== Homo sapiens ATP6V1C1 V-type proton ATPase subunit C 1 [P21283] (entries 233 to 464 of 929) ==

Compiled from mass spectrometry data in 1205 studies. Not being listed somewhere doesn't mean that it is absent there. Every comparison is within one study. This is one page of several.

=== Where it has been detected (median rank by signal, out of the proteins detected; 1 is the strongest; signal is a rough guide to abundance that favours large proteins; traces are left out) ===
Huh7 cells [rank 1500 of 7200 (11 studies, middle half 1300 to 2300)]
sonicate fluid [rank 940 of 2700 (1 study)]
U-87 MG cells [rank 1300 of 5200 (4 studies, 18 to 2300)]
intestinal epithelial cell monolayers [rank 1300 of 5500 (1 study)]
OCI-AML2 cells [rank 1300 of 5200 (2 studies, 940 to 1700)]
AC16 cells [rank 1400 of 6500 (2 studies, 1200 to 1700)]
urothelial cells [rank 1600 of 7500 (1 study)]
lung [rank 1400 of 5800 (5 studies, 1300 to 1800)]
ML-2 cells [rank 1400 of 5800 (1 study)]
RKO cells [rank 1300 of 5200 (9 studies, middle half 880 to 1500)]
cultured cancer cells [rank 1700 of 8300 (1 study)]
iPSC-derived astrocytes (Homo sapiens with JC polyomavirus) [rank 1600 of 7600 (1 study)]
UPMM2 cells [rank 1000 of 3000 (1 study)]
motor cortex [rank 1000 of 3000 (1 study)]
A431 cells [rank 1400 of 6200 (4 studies, 1100 to 2900)]
ARPE-19 cells [rank 1500 of 6600 (2 studies, 1000 to 1900)]
stem cell-derived islets [rank 1300 of 4700 (1 study)]
glioblastoma primary cells [rank 1000 of 3200 (1 study)]
NB4 cells [rank 1300 of 4900 (2 studies, 990 to 1600)]
high-grade glioma [rank 1300 of 4600 (1 study)]
MOLT-4 cells [rank 1400 of 5600 (2 studies, 1200 to 1600)]
neuroblastoma cells [rank 1100 of 3800 (1 study)]
HFE145 cells [rank 910 of 2400 (1 study)]
SK-MEL-2 cells [rank 1500 of 6600 (1 study)]
medulla oblongata [rank 1000 of 2900 (1 study)]
MDA-MB-231 cells [rank 1300 of 4800 (32 studies, middle half 980 to 1900)]
low-grade serous ovarian carcinoma cell lines [rank 1400 of 5500 (1 study)]
Ramos cells [rank 1400 of 5500 (4 studies, 1200 to 1800)]
pancreatic islets [rank 1300 of 4700 (3 studies, 1100 to 1400)]
MAST109 cells [rank 1800 of 8700 (1 study)]
iPSC-derived myoblasts [rank 1400 of 5700 (1 study)]
H1299 cells [rank 1600 of 7500 (2 studies, 1400 to 1900)]
vertebra [rank 1400 of 5700 (1 study)]
SH-SY5Y cells [rank 1600 of 7300 (14 studies, middle half 1500 to 2400)]
aortic endothelial cells [rank 1500 of 6100 (2 studies, 1000 to 1900)]
HCC1937 cells [rank 1200 of 4100 (1 study)]
THP-1 cells (Homo sapiens with Semliki Forest virus) [rank 1300 of 4900 (1 study)]
cardiac endothelial cells [rank 1700 of 8400 (1 study)]
SGBS preadipocytes [rank 970 of 2600 (1 study)]
liver sinusoidal endothelial cells [rank 1600 of 6800 (1 study)]
Caco-2 cells (Homo sapiens with Severe acute respiratory syndrome coronavirus 2) [rank 1400 of 5100 (4 studies, 860 to 2400)]
pericytes (Homo sapiens with Human immunodeficiency virus 1 with Severe acute respiratory syndrome coronavirus 2) [rank 1500 of 6500 (1 study)]
Huh7 cells (Homo sapiens with SARS coronavirus) [rank 1500 of 6500 (1 study)]
metastatic tumor [rank 870 of 2100 (1 study)]
cultured breast cell line [rank 1600 of 6900 (1 study)]
PLB-985 cells [rank 1500 of 5900 (1 study)]
Mast97 cells [rank 1800 of 8700 (1 study)]
adipose tissue mast cells [rank 1000 of 3000 (1 study)]
blood outgrowth endothelial cells [rank 1800 of 8300 (1 study)]
induced pluripotent stem cells [rank 1700 of 7300 (17 studies, middle half 1500 to 2200)]
UT-7 cells [rank 1500 of 5900 (1 study)]
lung adenocarcinoma cells [rank 1600 of 7100 (2 studies, 1000 to 2300)]
kidney endothelial cells [rank 1800 of 8500 (1 study)]
BLM cells [rank 1700 of 7700 (1 study)]
Ishikawa cells [rank 1400 of 5400 (2 studies, 1300 to 1600)]
leukemic stem/progenitor cells [rank 1700 of 7800 (1 study)]
HCT116 cells [rank 1400 of 5400 (32 studies, middle half 1100 to 1700)]
pancreatic duct-like organoids [rank 1400 of 5200 (2 studies, 850 to 2000)]
SET-2 cells [rank 1500 of 5900 (1 study)]
pericytes (Homo sapiens with Severe acute respiratory syndrome coronavirus 2) [rank 1600 of 6500 (1 study)]
OE19 cells [rank 1100 of 3200 (1 study)]
pancreatic neuroendocrine neoplasm [rank 1700 of 7000 (1 study)]
OECM-1 cells [rank 1600 of 6700 (1 study)]
1321N1 cells [rank 2100 of 11000 (1 study)]
HFF-1 cells (Homo sapiens with Human betaherpesvirus 5) [rank 1400 of 5100 (1 study)]
Calu-3 cells (Homo sapiens with Severe acute respiratory syndrome coronavirus 2) [rank 1700 of 7400 (4 studies, 810 to 3100)]
MKL-1 cells (Homo sapiens with Merkel cell polyomavirus) [rank 1300 of 3900 (1 study)]
SKOV3-IP1 cells [rank 1600 of 6300 (1 study)]
internal thoracic artery endothelial cells [rank 1100 of 3000 (1 study)]
A549 cells [rank 1600 of 6300 (24 studies, middle half 1300 to 1800)]
U251 cells [rank 1500 of 5400 (3 studies, 1300 to 2800)]
bone marrow mesenchymal progenitor cells [rank 1200 of 3500 (1 study)]
Huh-7 Lunet cells [rank 1000 of 2700 (1 study)]
jejunal enterocytes [rank 1600 of 6200 (1 study)]
lung endothelial cells [rank 1900 of 8500 (1 study)]
B cells [rank 1400 of 4900 (2 studies, 1200 to 1700)]
skin mast cells [rank 1100 of 2900 (1 study)]
meninges [rank 1100 of 2800 (2 studies, 920 to 1200)]
THP-1 cells (Homo sapiens with Mycobacterium marinum) [rank 1100 of 3100 (1 study)]
trophoblast stem cells [rank 1400 of 4400 (1 study)]
Purkinje cells [rank 1200 of 3400 (1 study)]
embryonic stem cells [rank 1700 of 7200 (5 studies, 1300 to 2200)]
organotypic epidermis [rank 1700 of 6700 (1 study)]
ovarian tumor [rank 1800 of 7300 (3 studies, 1800 to 2100)]
SEM cells [rank 1900 of 8100 (1 study)]
CD34+ hematopoietic stem/progenitor cells [rank 1700 of 7000 (1 study)]
glioblastoma tumor [rank 1200 of 3100 (1 study)]
pelvis bone marrow [rank 1500 of 5500 (1 study)]
SaOS-2 cells [rank 1500 of 5400 (2 studies, 1400 to 1600)]
brain endothelial cells [rank 1900 of 8500 (1 study)]
U2OS cells [rank 1500 of 5200 (18 studies, middle half 1100 to 2000)]
KM12C cells [rank 1700 of 6800 (1 study)]
HEK293T cells (Homo sapiens with Severe acute respiratory syndrome coronavirus 2) [rank 1500 of 5200 (1 study)]
cholangiocytes [rank 1800 of 7500 (1 study)]
HaCaT cells (Homo sapiens with Human alphaherpesvirus 1) [rank 1600 of 5800 (1 study)]
ovarian carcinoma [rank 1400 of 4400 (1 study)]
glioblastoma stem cells [rank 1200 of 3400 (1 study)]
granulosa cells [rank 1400 of 4600 (3 studies, 1300 to 2400)]
MV4-11 cells [rank 1700 of 6300 (6 studies, 580 to 2600)]
liver endothelial cells [rank 2000 of 8400 (1 study)]
A375R cells [rank 1600 of 5600 (1 study)]
THP-1 cells [rank 1500 of 4600 (18 studies, middle half 1000 to 1700)]
HFFF2 cells [rank 1800 of 6700 (1 study)]
podocytes [rank 1100 of 2700 (2 studies, 820 to 1400)]
MCF-7 cells [rank 1500 of 4700 (29 studies, middle half 1200 to 1700)]
HPNE cells [rank 1500 of 4900 (1 study)]
mesenchymal stem cells [rank 1500 of 4800 (4 studies, 1300 to 1600)]
mobilized peripheral blood CD34+ cells [rank 2000 of 8300 (1 study)]
AsPC-1 cells [rank 1400 of 4000 (3 studies, 1100 to 1500)]
dermal fibroblasts [rank 1600 of 5300 (10 studies, middle half 1000 to 1700)]
iPSC-derived cortical neurons [rank 1600 of 5500 (2 studies, 400 to 2800)]
craniopharyngioma [rank 1300 of 3600 (1 study)]
WI-38 cells [rank 1100 of 2500 (1 study)]
MEG-01 cells [rank 1900 of 7300 (2 studies, 1700 to 2000)]
NUGC-4 cells [rank 1100 of 2300 (1 study)]
A1847 cells [rank 1500 of 4400 (1 study)]
LNCaP cells [rank 1700 of 6100 (6 studies, 1400 to 2500)]
SUM159PT cells [rank 1600 of 5600 (5 studies, 1000 to 2700)]
vertebra bone marrow [rank 1600 of 5400 (1 study)]
RD cells (Homo sapiens with Enterovirus A71) [rank 1100 of 2600 (1 study)]
SW480 cells [rank 1900 of 6900 (7 studies, 1200 to 2200)]
glioma stem cells [rank 1900 of 7000 (3 studies, 1700 to 2900)]
TIG-3 cells [rank 1800 of 6700 (1 study)]
JSQ-3 cells [rank 1300 of 3300 (1 study)]
pancreatic cancer cells [rank 1800 of 6300 (3 studies, 670 to 2600)]
A549-ACE2 cells [rank 1700 of 5700 (3 studies, 730 to 2600)]
BT-20 cells [rank 1700 of 6000 (2 studies, 1700 to 1800)]
iPSC-derived midbrain progenitor cells [rank 1800 of 6700 (1 study)]
A549-ACE2 cells (Homo sapiens with Severe acute respiratory syndrome coronavirus 2) [rank 1700 of 5700 (3 studies, 780 to 2600)]
mitral valve [rank 1200 of 3000 (1 study)]
Huh7 cells (Homo sapiens with Severe acute respiratory syndrome coronavirus 2) [rank 1700 of 5900 (2 studies, 1500 to 2000)]
liver microtissues [rank 810 of 1300 (1 study)]
HepAD38 cells [rank 1500 of 4400 (1 study)]
A375 cells [rank 1700 of 6000 (13 studies, middle half 1300 to 2100)]
Caco-2 cells [rank 1600 of 4900 (6 studies, 940 to 2800)]
carotid atherosclerotic plaque [rank 1500 of 4400 (1 study)]
RPE1 cells [rank 1500 of 4600 (3 studies, 1400 to 2500)]
A549 cells (Homo sapiens with Human adenovirus C serotype 5) [rank 1700 of 5600 (1 study)]
SNU-423 cells [rank 1800 of 6600 (1 study)]
Panc-1 cells [rank 1800 of 6600 (5 studies, 980 to 2000)]
hematopoietic stem cells [rank 1300 of 3500 (1 study)]
intervertebral disc (Homo sapiens with Mycobacterium tuberculosis) [rank 850 of 1400 (1 study)]
MIA PaCa-2 cells [rank 1700 of 5600 (10 studies, middle half 1300 to 1800)]
skeletal muscle [rank 1600 of 4600 (2 studies, 600 to 2500)]
embryoid bodies [rank 1900 of 7200 (1 study)]
breast [rank 1800 of 5900 (3 studies, 1700 to 1800)]
intermediate monocytes [rank 1500 of 4100 (1 study)]
placenta [rank 920 of 1600 (1 study)]
bladder cancer cell lines [rank 1600 of 4900 (1 study)]
QBI-293 cells [rank 1900 of 7000 (1 study)]
hepatocyte-like cells [rank 1300 of 3300 (1 study)]
exocrine pancreas parenchyma [rank 1800 of 5900 (1 study)]
Kasumi-1 cells [rank 1600 of 4500 (3 studies, 1100 to 1700)]
cerebral organoids [rank 1800 of 6100 (7 studies, 860 to 3000)]
RMG-1 cells [rank 1200 of 2500 (1 study)]
EBC-1 cells [rank 2000 of 7100 (1 study)]
HT-29 cells [rank 2000 of 7500 (5 studies, 1800 to 2300)]
cardiac fibroblasts [rank 1500 of 3900 (1 study)]
RD cells [rank 2000 of 7700 (2 studies, 2000 to 2100)]
HaCaT cells [rank 2100 of 8400 (3 studies, 1500 to 2700)]
WaGa cells (Homo sapiens with Merkel cell polyomavirus) [rank 1500 of 4200 (1 study)]
MO3.13 cells [rank 1200 of 2400 (2 studies, 580 to 1700)]
dermal lymphatic endothelial cells [rank 1600 of 4600 (1 study)]
iPSC-derived endothelial cells [rank 1900 of 6700 (1 study)]
iPSC-derived cardiac cells [rank 1900 of 6800 (1 study)]
MOLM-13 cells [rank 1800 of 5800 (3 studies, 1200 to 2400)]
D283 Med cells [rank 2300 of 9600 (1 study)]
platelets [rank 1400 of 3500 (5 studies, 940 to 2100)]
astrocytes [rank 1600 of 4800 (2 studies, 1100 to 2100)]
SK-OV-3 cells [rank 1600 of 4800 (3 studies, 1400 to 2700)]
ocular surface [rank 950 of 1600 (1 study)]
RT-112 cells [rank 1200 of 2600 (1 study)]
Hep3B2.1-7 cells [rank 1900 of 6600 (1 study)]
anterior lens capsule [rank 1800 of 5500 (1 study)]
CaOV3 cells [rank 1700 of 5000 (1 study)]
EA.hy926 cells [rank 2100 of 7900 (2 studies, 2100 to 2200)]
iPSC-derived cardiomyocyte differentiation culture [rank 1600 of 4400 (1 study)]
gingival crevicular fluid (Homo sapiens with microbial community) [rank 1200 of 2500 (1 study)]
acute myeloid leukemia cells [rank 1600 of 4300 (1 study)]
DAOY cells [rank 1900 of 5900 (2 studies, 1600 to 2100)]
MCF10A cells [rank 1800 of 5600 (9 studies, middle half 1800 to 1900)]
K562 cells [rank 1900 of 6000 (22 studies, middle half 1700 to 2200)]
patient-derived tumoroids [rank 2000 of 6600 (1 study)]
lentoid bodies [rank 2300 of 8700 (1 study)]
pancreas [rank 1600 of 4500 (5 studies, 1500 to 3300)]
foreskin fibroblasts [rank 1300 of 3000 (3 studies, 950 to 1800)]
SK-N-BE(2)-C cells [rank 1700 of 4700 (1 study)]
293T cells [rank 1800 of 5400 (2 studies, 1400 to 2200)]
RCC4 cells [rank 2000 of 6300 (1 study)]
Jurkat cells [rank 1900 of 5900 (18 studies, middle half 1400 to 2100)]
AML cells [rank 1900 of 5800 (4 studies, 470 to 2800)]
N/TERT-1 keratinocytes [rank 2000 of 6900 (1 study)]
myoblasts (Homo sapiens with Zika virus) [rank 1400 of 3300 (1 study)]
breast cell lines [rank 1200 of 2300 (1 study)]
coronary artery endothelial cells [rank 1400 of 3100 (3 studies, 1100 to 1900)]
MD55A3 cells [rank 2200 of 7700 (1 study)]
H441 cells [rank 2200 of 7600 (3 studies, 1000 to 2400)]
myoblasts [rank 1400 of 3400 (1 study)]
T-REx-293 cells [rank 2100 of 7100 (2 studies, 1500 to 2700)]
Huh1 cells [rank 1900 of 5900 (2 studies, 1800 to 2100)]
articular chondrocytes [rank 2100 of 7200 (1 study)]
intrahepatic cholangiocarcinoma cell lines [rank 1300 of 2700 (1 study)]
HEL cells [rank 1800 of 5500 (1 study)]
drain fluid [rank 960 of 1500 (1 study)]
lymphoma cell lines [rank 2400 of 9100 (1 study)]
UMRC-2 cells [rank 1200 of 2400 (1 study)]
endothelial colony forming cells [rank 2300 of 8300 (1 study)]
cartilage chondrocytes [rank 1400 of 3100 (1 study)]
cultured adipocytes [rank 1900 of 6000 (1 study)]
NCI-H23 cells [rank 2000 of 6100 (2 studies, 1800 to 2100)]
skull bone marrow [rank 1700 of 4300 (1 study)]
SK-MEL-147 cells [rank 2200 of 8000 (1 study)]
HFF-1 cells [rank 1700 of 4700 (4 studies, 1600 to 2100)]
CD4+ CAR-T cells [rank 1800 of 5100 (1 study)]
SW620 cells [rank 2000 of 6500 (5 studies, 1700 to 2800)]
KYSE-270 cells [rank 2300 of 8300 (1 study)]
neuroepithelial stem cells [rank 1400 of 3200 (1 study)]
myospheres [rank 1300 of 2500 (1 study)]
A549 cells (Homo sapiens with Influenza B virus) [rank 1900 of 5300 (1 study)]
Calu-3 cells [rank 2200 of 7400 (2 studies, 1400 to 3000)]
LS180 cells [rank 2700 of 11000 (1 study)]
oocytes [rank 1100 of 1900 (1 study)]
HAP1 cells [rank 2200 of 7100 (11 studies, middle half 1400 to 2500)]
skin fibroblasts [rank 1600 of 4100 (9 studies, middle half 1100 to 1900)]
pluripotent stem cells [rank 1900 of 5600 (1 study)]
HUVEC [rank 2100 of 6500 (5 studies, 1600 to 2400)]
iPS cells [rank 1600 of 3800 (4 studies, 1300 to 2300)]
monocyte-derived dendritic cells [rank 1200 of 2100 (1 study)]
sputum [rank 1300 of 2600 (1 study)]
imBMEP-A cells [rank 1500 of 3500 (1 study)]
iPSC-derived cardiomyocytes [rank 2000 of 6000 (5 studies, 1600 to 2800)]
ACHN cells [rank 1500 of 3400 (1 study)]